# LAMC2 (Laminin subunit gamma 2), Canis lupus

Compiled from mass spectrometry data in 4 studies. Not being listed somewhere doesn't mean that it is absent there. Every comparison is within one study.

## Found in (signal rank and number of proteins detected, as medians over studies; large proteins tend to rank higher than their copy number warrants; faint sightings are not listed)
- mammary tumor; rank 1200 of 2000 (1 study)
- endothelial colony-forming cells; rank 2900 of 7200 (1 study)

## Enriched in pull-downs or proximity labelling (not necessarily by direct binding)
- streptavidin pull-downs from canine MDCK cells stably expressing OSBP-TurboID-HA vs streptavidin pull-downs from wild-type canine MDCK cells without TurboID; OSBP-TurboID vs wild-type cells without TurboID: 3.1× (n=3)
- anti-GFP pull-downs from MDCK-C7 cells expressing tagged human claudins or GFP; claudin 1 pull-down vs GFP alone: 2.8× (n=4)
- anti-GFP pull-downs from MDCK-C7 cells expressing tagged human claudins or GFP; claudin 14 pull-down vs GFP alone: 2.1× (n=4)
- anti-GFP pull-downs from MDCK-C7 cells expressing tagged human claudins or GFP; claudin 2 pull-down vs GFP alone: 3.4× (n=4)